Title: Methylocystis sp. strain SC2 grown with 50 mM versus 1 mM ammonium [1-262 of 525]

High ammonium inhibits methane oxidation because ammonia competes with methane at particulate methane monooxygenase and is converted to toxic hydroxylamine; the salt load also adds ionic and osmotic stress. Methylocystis sp. SC2 cultures grown on methane with 50 mM ammonium were compared with cultures at the standard 1 mM, both harvested at the same mid-exponential cell density.

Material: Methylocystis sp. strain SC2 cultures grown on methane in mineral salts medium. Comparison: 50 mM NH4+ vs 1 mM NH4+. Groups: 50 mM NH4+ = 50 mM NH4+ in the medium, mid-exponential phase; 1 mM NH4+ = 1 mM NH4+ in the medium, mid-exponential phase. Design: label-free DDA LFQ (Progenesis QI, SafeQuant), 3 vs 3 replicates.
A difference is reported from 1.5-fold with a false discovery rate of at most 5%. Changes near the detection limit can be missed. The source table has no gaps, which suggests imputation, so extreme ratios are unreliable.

Of 1880 proteins tested, 305 were higher and 220 lower in “50 mM NH4+” than in “1 mM NH4+”.

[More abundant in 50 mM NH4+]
Multicopper oxidase type 3 (SC2p2_01190): 27x, 3/3 agree; Uncharacterized protein (BN69_3254): 22x, 3/3 agree; TonB-dependent siderophore receptor (BN69_2211): 18x, 3/3 agree; Cystathionine gamma-synthase (BN69_2744): 15x, 3/3 agree; Extracellular solute-binding protein family 5 (BN69_1382): 13x, 3/3 agree; ErfK/YbiS/YcfS/YnhG family protein (BN69_2131): 11x, 3/3 agree; Uncharacterized protein (BN69_3210): 11x, 3/3 agree; Uncharacterized protein (BN69_2212): 9.8x, 3/3 agree; Pyruvate dehydrogenase(Acetyl-transferring) E1 component, beta subunit (BN69_0997): 9.7x, 3/3 agree; Stress-induced protein (BN69_2205): 9.1x, 3/3 agree; Uncharacterized protein (BN69_2301): 8.9x, 3/3 agree.
Uncharacterized protein (BN69_1676): 7.9x, 3/3 agree; Putative TPR domain protein (BN69_1393): 7.7x, 3/3 agree; Uncharacterized protein (BN69_0100): 7.7x, 3/3 agree; Radical SAM domain protein (BN69_3613): 7.7x, 3/3 agree; Uncharacterized protein (BN69_1151): 7.5x, 3/3 agree; Kazal domain protein (BN69_0942): 6.9x, 3/3 agree; Uncharacterized protein (BN69_1230): 6.7x, 3/3 agree; Putative signal transduction protein with CBS domains (BN69_0861): 6.7x, 3/3 agree; Uncharacterized protein (BN69_0379): 6.6x, 3/3 agree; Cytochrome-c3 hydrogenase/quinone oxidoreductase (BN69_3416): 6.4x, 3/3 agree; Hydrogenobyrinate a,c-diamide synthase (cobB): 6.4x, 3/3 agree.
Stress response DNA-binding protein (Dps) (BN69_2097): 5.9x, 3/3 agree; Uncharacterized protein (BN69_0804): 5.6x, 3/3 agree; Cytochrome-c peroxidase (BN69_3530): 5.6x, 3/3 agree; Uncharacterized protein (BN69_3412): 5.5x, 3/3 agree; Putative signal transduction histidine kinase (BN69_2214): 5.5x, 3/3 agree; Uncharacterized protein (BN69_2994): 5.3x, 3/3 agree; Type IV secretory pathway protein, AvhB10 (avhB10): 5.2x, 3/3 agree; Hydroxylamine oxidase, Hao (BN69_3242): 5.2x, 3/3 agree; Transcriptional regulator, GntR family with aminotransferase domain (BN69_3214): 4.9x, 3/3 agree; Hemerythrin HHE cation binding domain protein (BN69_1126): 4.6x, 3/3 agree; Dihydrolipoyllysine-residue acetyltransferase (BN69_0996): 4.4x, 3/3 agree.
Acetyl-CoA acetyltransferase (BN69_1000): 4.4x, 3/3 agree; Uncharacterized protein (SC2p2_00070): 4.2x, 3/3 agree; GTP cyclohydrolase 1 (folE1): 4.2x, 3/3 agree; Putative haem peroxidase / cupin, RmlC-type (BN69_0983): 4.1x, 3/3 agree; Uncharacterized protein (BN69_3251): 3.9x, 3/3 agree; Glutathione S-transferase, N-terminal domain (BN69_1939): 3.7x, 3/3 agree; Ribosomal RNA small subunit methyltransferase A (rsmA): 3.7x, 3/3 agree; Multicopper oxidase type 1 (SC2p2_01200): 3.5x, 3/3 agree; Methylmalonate-semialdehyde dehydrogenase (BN69_0990): 3.5x, 3/3 agree; SH3 type 3 domain protein (BN69_2001): 3.5x, 3/3 agree; Chromosome segregation and condensation protein, ScpA (BN69_0063): 3.5x, 3/3 agree.
Hydroxylamine reductase (hcp): 3.4x, 3/3 agree; Iron-containing alcohol dehydrogenase (BN69_1798): 3.4x, 3/3 agree; Oxidoreductase FAD/NAD(P)-binding domain protein (BN69_0432): 3.4x, 3/3 agree; Uncharacterized protein (BN69_0217): 3.3x, 3/3 agree; Uncharacterized protein (BN69_2218): 3.3x, 3/3 agree; Acriflavin resistance protein (BN69_2846): 3.3x, 3/3 agree; Uncharacterized protein (BN69_1606): 3.3x, 3/3 agree; Uncharacterized protein (BN69_0418): 3.2x, 3/3 agree; Coproporphyrinogen-III oxidase (BN69_0548): 3.2x, 3/3 agree; CsbD family protein (BN69_2599): 3.1x, 3/3 agree; Heat shock protein Hsp20 (BN69_0580): 3.1x, 3/3 agree.
Cytochrome-c peroxidase (BN69_1384): 3.1x, 3/3 agree; Osmosensitive K channel His kinase sensor (BN69_2486): 3.1x, 3/3 agree; Sulfate ABC transporter, periplasmic sulfate-binding protein (BN69_3407): 3x, 3/3 agree; Translation elongation factor Small GTP-binding protein domain (BN69_3059): 3x, 3/3 agree; Uncharacterized protein (BN69_3635): 3x, 3/3 agree; Patatin (BN69_3631): 2.9x, 3/3 agree; Uncharacterized protein (SC2p2_00260): 2.9x, 3/3 agree; Uncharacterized protein (SC2p2_00370): 2.9x, 3/3 agree; Peptidoglycan-binding lysin domain containing protein (BN69_3593): 2.9x, 3/3 agree; Precorrin-6y C5,15-methyltransferase (Decarboxylating), CbiE subunit (BN69_3117): 2.9x, 3/3 agree; Putative HaoB (BN69_3241): 2.8x, 3/3 agree.
PfkB domain protein (BN69_0053): 2.8x, 3/3 agree; Single-stranded DNA-binding protein (SC2p1_01870): 2.8x, 3/3 agree; Uncharacterized protein (BN69_2109): 2.8x, 3/3 agree; Uncharacterized protein (BN69_0987): 2.8x, 3/3 agree; Sulphate transporter (BN69_1134): 2.7x, 3/3 agree; Uncharacterized protein (BN69_0040): 2.7x, 3/3 agree; Integral membrane sensor signal transduction histidine kinase (BN69_2876): 2.7x, 3/3 agree; Uncharacterized protein (SC2p1_00390): 2.7x, 3/3 agree; ATP synthase subunit alpha (atpA2): 2.7x, 3/3 agree; Putative PAS/PAC sensor signal transduction histidine kinase (BN69_2708): 2.7x, 3/3 agree; Uncharacterized protein (BN69_3201): 2.7x, 3/3 agree.
Uncharacterized protein (BN69_1537): 2.7x, 3/3 agree; DGQHR domain protein (BN69_0613): 2.7x, 3/3 agree; Carbonic anhydrase (BN69_1135): 2.6x, 3/3 agree; Uncharacterized protein (BN69_0633): 2.6x, 3/3 agree; Precorrin-4 C11-methyltransferase (BN69_3115): 2.6x, 3/3 agree; ABC transporter ATP-binding subunit, DevA type (devA): 2.6x, 3/3 agree; Probable NAD-dependent DNA ligase (BN69_1611): 2.6x, 3/3 agree; BNR repeat-containing glycosyl hydrolase (BN69_1343): 2.6x, 3/3 agree; Uncharacterized protein (BN69_0768): 2.5x, 3/3 agree; ATP synthase subunit beta (atpD2): 2.5x, 3/3 agree; Type IV secretory pathway protein, AvhB8 (avhB8): 2.5x, 3/3 agree.
Two component transcriptional regulator, winged helix family (BN69_2875): 2.5x, 3/3 agree; Response regulator receiver protein (BN69_2317): 2.5x, 3/3 agree; Uncharacterized protein (BN69_2858): 2.4x, 3/3 agree; Uncharacterized protein (BN69_0166): 2.4x, 3/3 agree; Putative outermembrane protein (BN69_0453): 2.4x, 3/3 agree; Uncharacterized protein (BN69_3190): 2.4x, 3/3 agree; Uncharacterized protein (BN69_2964): 2.4x, 3/3 agree; Probable acid stress chaperone HdeA (hdeA): 2.4x, 3/3 agree; Uncharacterized protein (SC2p1_00400): 2.3x, 3/3 agree; Secretion protein HlyD family protein (SC2p2_01220): 2.3x, 3/3 agree; Lipolytic protein G-D-S-L family (BN69_0395): 2.3x, 3/3 agree.
4-hydroxythreonine-4-phosphate dehydrogenase (pdxA): 2.3x, 3/3 agree; Glutathione peroxidase (BN69_1574): 2.3x, 3/3 agree; Uncharacterized protein (BN69_2581): 2.3x, 3/3 agree; Peptidase U62 modulator of DNA gyrase (BN69_3080): 2.3x, 3/3 agree; SagB-type dehydrogenase domain containing protein (BN69_1550): 2.3x, 3/3 agree; Pyridoxamine 5'-phosphate oxidase / oxidoreductase, NAD-dependent (BN69_3064): 2.3x, 3/3 agree; 3-deoxy-manno-octulosonate cytidylyltransferase (BN69_3156): 2.3x, 3/3 agree; Sulfur oxidation protein SoxZ (BN69_1365): 2.3x, 3/3 agree; Uncharacterized protein (BN69_1795): 2.2x, 3/3 agree; Uncharacterized protein (BN69_1552): 2.2x, 3/3 agree; Uncharacterized protein (BN69_2279): 2.2x, 3/3 agree.
5-aminolevulinate synthase (BN69_2223): 2.2x, 3/3 agree; Secretion protein HlyD family protein (BN69_2443): 2.2x, 3/3 agree; Uncharacterized protein (BN69_2056): 2.2x, 3/3 agree; Monooxygenase FAD-binding (BN69_1392): 2.2x, 3/3 agree; Putative NADH dehydrogenase/NAD(P)H nitroreductase BN69_0294 (BN69_0294): 2.2x, 3/3 agree; Carbonic anhydrase (BN69_2235): 2.2x, 3/3 agree; Uncharacterized protein (BN69_3350): 2.2x, 3/3 agree; Uncharacterized protein (BN69_3003): 2.2x, 3/3 agree; Efflux transporter, RND family, MFP subunit (SC2p1_00890): 2.1x, 3/3 agree; Thiol-disulfide isomerase and thioredoxins (BN69_1344): 2.1x, 3/3 agree; Uncharacterized protein (BN69_3195): 2.1x, 3/3 agree.
Uncharacterized protein (BN69_1578): 2.1x, 3/3 agree; Phosphoenolpyruvate synthase (SC2p1_01450): 2.1x, 3/3 agree; DNA polymerase III, delta subunit (BN69_2947): 2.1x, 3/3 agree; Uncharacterized protein (SC2p1_01110): 2.1x, 3/3 agree; Lytic transglycosylase catalytic (BN69_1078): 2.1x, 3/3 agree; Cobalamin (Vitamin B12) biosynthesis CbiG protein (BN69_3116): 2.1x, 3/3 agree; Uncharacterized protein (BN69_2916): 2.1x, 3/3 agree; SH3 type 3 domain protein (BN69_0476): 2.1x, 3/3 agree; Uncharacterized protein (BN69_0276): 2.1x, 3/3 agree; Ribulose-phosphate 3-epimerase (BN69_2559): 2.1x, 3/3 agree.

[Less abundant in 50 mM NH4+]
Carbonic anhydrase (BN69_3203): 15x, 3/3 agree; Putative integron gene cassette protein (SC2p2_00540): 14x, 3/3 agree; RND efflux system, outer membrane lipoprotein, NodT family (BN69_2491): 9.7x, 3/3 agree; Sulphate transporter (BN69_3202): 8.8x, 3/3 agree; Transporter, AcrB/AcrD/AcrF family (BN69_2493): 6.5x, 3/3 agree; Efflux transporter, RND family, MFP subunit (BN69_2492): 6.3x, 3/3 agree; Uncharacterized protein (SC2p1_02160): 6.3x, 3/3 agree; Phosphoglycerate mutase (BN69_2031): 5.3x, 3/3 agree; DEAD/DEAH box helicase domain protein (BN69_0607): 5.3x, 3/3 agree; Transcriptional regulator/antitoxin, MazE (BN69_0516): 5.1x, 3/3 agree; Putative DNA sulfur modification protein DndB (BN69_2195): 4.5x, 3/3 agree; Uncharacterized protein (BN69_0550): 4.2x, 3/3 agree; Ribonucleotide reductase (nrdJ): 4.1x, 3/3 agree; DNA primase (dnaG): 4.1x, 3/3 agree; Uncharacterized protein (BN69_0213): 3.9x, 3/3 agree; Putative patatin-like phospholipase (SC2p1_02150): 3.8x, 3/3 agree; Uncharacterized protein (BN69_1062): 3.6x, 3/3 agree.
Chromosomal replication initiator protein DnaA (dnaA): 3.2x, 3/3 agree; Porin (BN69_0857): 3.2x, 3/3 agree; O-methyltransferase family 2 (BN69_0485): 3.2x, 3/3 agree; Segregation and condensation protein B (BN69_0064): 3.1x, 3/3 agree; Replicative DNA helicase (BN69_0347): 3.1x, 3/3 agree; Nitrogen regulatory protein P-II (BN69_0930): 3x, 3/3 agree; Carbon starvation protein CstA (BN69_2267): 2.9x, 3/3 agree; Glutathione S-transferase domain (BN69_3230): 2.8x, 3/3 agree; ErfK/YbiS/YcfS/YnhG family protein (BN69_2221): 2.7x, 3/3 agree; Uncharacterized protein (BN69_2130): 2.7x, 3/3 agree; EF-Hand, Calmodulin (BN69_0594): 2.7x, 3/3 agree; Transcription regulator, TetR-like (BN69_1690): 2.6x, 3/3 agree; Transcriptional regulator, ArsR family (BN69_2260): 2.6x, 3/3 agree; Amidophosphoribosyltransferase (purF): 2.6x, 3/3 agree; ABC transporter related protein (BN69_0610): 2.5x, 3/3 agree; Nitrogen regulatory protein P-II (BN69_0914): 2.5x, 3/3 agree; Ribonuclease D (rnd): 2.5x, 3/3 agree.
Scaffold protein Nfu/NifU (BN69_0899): 2.5x, 3/3 agree; Inositol monophosphatase (BN69_3568): 2.4x, 3/3 agree; Peptidase M23 (BN69_0030): 2.4x, 3/3 agree; Efflux transporter, RND family, MFP subunit (BN69_1688): 2.4x, 3/3 agree; Di-heme cytochrome c peroxidase (BN69_2513): 2.3x, 3/3 agree; Permease of the major facilitator superfamily MFS_1 (BN69_1951): 2.3x, 3/3 agree; Transporter, AcrB/AcrD/AcrF family protein (BN69_2238): 2.3x, 3/3 agree; Porin (BN69_1226): 2.3x, 3/3 agree; Efflux transporter, RND family, MFP subunit (BN69_2239): 2.3x, 3/3 agree; Uncharacterized protein (BN69_2752): 2.3x, 3/3 agree; Methyltransferase type 11 (BN69_2556): 2.3x, 3/3 agree; Hopanoid biosynthesis associated radical SAM protein HpnH (BN69_1709): 2.2x, 3/3 agree; ABC transporter related protein (BN69_2021): 2.2x, 3/3 agree; Beta-lactamase domain protein (BN69_2254): 2.2x, 3/3 agree; Phasin (BN69_0212): 2.2x, 3/3 agree; Single-stranded DNA-binding protein (BN69_3147): 2.2x, 3/3 agree; Uncharacterized protein (BN69_1108): 2.2x, 3/3 agree.
Uncharacterized protein (SC2p1_02050): 2.2x, 3/3 agree; DEAD/DEAH box helicase domain protein (BN69_3153): 2.1x, 3/3 agree; Multicopper oxidase type 2 (BN69_2265): 2.1x, 3/3 agree; Heat shock protein Hsp20 (BN69_3580): 2.1x, 3/3 agree; Chromosome partition protein Smc (smc): 2.1x, 3/3 agree; Putative outer-membrane immunogenic protein (BN69_2190): 2.1x, 3/3 agree; PQQ-dependent dehydrogenase, methanol/ethanol family (BN69_1363): 2.1x, 3/3 agree; Polyketide synthase (BN69_1426): 2x, 3/3 agree; Cupin 2 conserved barrel domain protein (BN69_2072): 2x, 3/3 agree; Chaperone protein HtpG (htpG): 2x, 3/3 agree; Uncharacterized protein (BN69_0572): 2x, 3/3 agree; Pseudouridine synthase (BN69_2231): 2x, 3/3 agree; Sodium/hydrogen exchanger (BN69_2044): 2x, 3/3 agree; Serine--tRNA ligase (serS): 2x, 3/3 agree; Beta-(1-->2)glucan export ATP-binding/permease protein NdvA (ndvA): 2x, 3/3 agree; Nucleoside diphosphate kinase (ndk): 1.9x, 3/3 agree; GTP cyclohydrolase 1 (folE2): 1.9x, 3/3 agree.
S-adenosylmethionine:tRNA ribosyltransferase-isomerase (queA): 1.9x, 3/3 agree; Extracellular solute-binding protein family 3 (BN69_1361): 1.9x, 3/3 agree; UvrABC system protein A (uvrA): 1.9x, 3/3 agree; Uncharacterized protein (BN69_3209): 1.9x, 3/3 agree; GTP-binding protein TypA (Tyrosine phosphorylated protein A) (BN69_1729): 1.9x, 3/3 agree; Tryptophan--tRNA ligase (trpS): 1.9x, 3/3 agree; Molybdenum ABC transporter, periplasmic molybdate-binding protein (BN69_0776): 1.9x, 3/3 agree; Phosphotransferase system, phosphocarrier protein HPr (BN69_1295): 1.9x, 3/3 agree; Putative cytochrome c protein (BN69_1362): 1.9x, 3/3 agree; Alpha/beta hydrolase fold protein (BN69_1790): 1.9x, 3/3 agree; Uncharacterized protein (BN69_1566): 1.9x, 3/3 agree; Putative ParB-like (KorB) plasmid partition protein (parB): 1.9x, 3/3 agree; Formaldehyde-activating enzyme (BN69_0705): 1.9x, 3/3 agree; NAD-dependent epimerase/dehydratase (BN69_2304): 1.9x, 3/3 agree; GCN5-related N-acetyltransferase (BN69_3567): 1.9x, 3/3 agree; DNA mismatch repair protein MutS (mutS): 1.9x, 3/3 agree; Aminotransferase class I and II (BN69_3541): 1.9x, 3/3 agree.
Acriflavin resistance protein (BN69_1689): 1.8x, 3/3 agree; Peptidase U35 phage prohead HK97 (BN69_2765): 1.8x, 3/3 agree; Uncharacterized protein (BN69_1322): 1.8x, 3/3 agree; Phosphomethylpyrimidine synthase (thiC): 1.8x, 3/3 agree; 3-phosphoshikimate 1-carboxyvinyltransferase (aroA): 1.8x, 3/3 agree; Uncharacterized protein (BN69_1916): 1.8x, 3/3 agree; Aspartokinase (BN69_0380): 1.8x, 3/3 agree; Squalene-hopene cyclase (BN69_1707): 1.8x, 3/3 agree; Putative periplasmic ligand binding sensor protein (BN69_0441): 1.8x, 3/3 agree; Aspartyl-tRNA synthetase (aspS): 1.8x, 3/3 agree; Ppx/GppA phosphatase (BN69_1032): 1.8x, 3/3 agree; Uncharacterized protein (BN69_1858): 1.8x, 3/3 agree; Predicted permease (BN69_3290): 1.8x, 3/3 agree; 2-isopropylmalate synthase (leuA): 1.8x, 3/3 agree; Translation elongation factor P (EF-P) (efp): 1.8x, 3/3 agree; Multi-sensor signal transduction histidine kinase (BN69_1770): 1.8x, 3/3 agree; Type I secretion outer membrane protein, TolC family (BN69_0361): 1.8x, 3/3 agree.
SmpA/OmlA domain-containing protein (BN69_3319): 1.8x, 3/3 agree; Uncharacterized protein (BN69_0444): 1.8x, 3/3 agree; 3-Oxoacyl-(Acyl-carrier-protein (ACP)) synthase III domain protein (BN69_1427): 1.8x, 3/3 agree; DNA-directed DNA polymerase (dnaE): 1.8x, 3/3 agree; Ornithine cyclodeaminase (BN69_2878): 1.8x, 3/3 agree; PpGpp synthetase I, SpoT/RelA (BN69_1072): 1.7x, 3/3 agree; Histidinol dehydrogenase (hisD): 1.7x, 3/3 agree; Poly(R)-hydroxyalkanoic acid synthase, class I (BN69_1673): 1.7x, 3/3 agree; UTP-glucose-1-phosphate uridylyltransferase (BN69_1090): 1.7x, 3/3 agree; 5'-nucleotidase SurE (surE): 1.7x, 3/3 agree; FAD-dependent pyridine nucleotide-disulfide oxidoreductase (BN69_2244): 1.7x, 3/3 agree; Uncharacterized protein (BN69_0735): 1.7x, 3/3 agree; Uncharacterized protein (BN69_1887): 1.7x, 3/3 agree; Putative glycoside hydrolase (BN69_3338): 1.7x, 3/3 agree; Oxidoreductase domain protein (BN69_2374): 1.7x, 3/3 agree; Glutamate--tRNA ligase (gltX2): 1.7x, 3/3 agree; DNA polymerase III subunit beta (BN69_1973): 1.7x, 3/3 agree.
Formamidopyrimidine-DNA glycosylase (mutM): 1.7x, 3/3 agree; Guanylate kinase (gmk): 1.7x, 3/3 agree; Rubrerythrin (BN69_0484): 1.7x, 3/3 agree; Cytochrome c family protein (BN69_0022): 1.7x, 3/3 agree; Peptide chain release factor 3 (prfC): 1.7x, 3/3 agree; Peptide chain release factor 1 (prfA): 1.7x, 3/3 agree; Peptide chain release factor 2 (BN69_2418): 1.7x, 3/3 agree; O-succinylhomoserine sulfhydrylase (BN69_0020): 1.7x, 3/3 agree; Rhodanese domain protein (BN69_2236): 1.7x, 3/3 agree; Rhodanese domain protein (BN69_1360): 1.7x, 3/3 agree; Adenylosuccinate synthetase (purA): 1.7x, 3/3 agree; Cold-shock DNA-binding domain protein (BN69_0193): 1.7x, 3/3 agree.

General stress proteins are strongly raised, including a stress-induced protein, the DNA-protecting ferritin-like protein Dps and cytochrome-c peroxidase, along with cystathionine gamma-synthase. DNA replication machinery (DnaA, DnaG, the replicative helicase, ribonucleotide reductase NrdJ) is lower, consistent with slower growth under this load. A carbonic anhydrase (BN69_3203) drops about 15-fold.